Title: mexD (Efflux pump membrane transporter) in Pseudomonas aeruginosa [Q9HVI9]

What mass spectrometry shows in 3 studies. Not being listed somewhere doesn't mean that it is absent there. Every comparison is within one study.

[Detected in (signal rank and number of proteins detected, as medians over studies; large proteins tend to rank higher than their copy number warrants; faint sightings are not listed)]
cultured cells (Pseudomonas aeruginosa with Pseudomonas phage phiKZ) [rank 1600 of 3300 (1 study)]

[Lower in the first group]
hydrogen peroxide (2 h) vs untreated 2 h control [Pseudomonas aeruginosa clinical isolate LESB58 grown in cation-adjusted Mueller-Hinton broth]: 4.2× (n=4)
oxaborole-resistant mutant 5 vs wild type [Pseudomonas aeruginosa cultured in LB medium to early stationary phase]: 2.4× (n=4)
oxaborole-resistant mutant 7 vs wild type [Pseudomonas aeruginosa cultured in LB medium to early stationary phase]: 2.5× (n=4)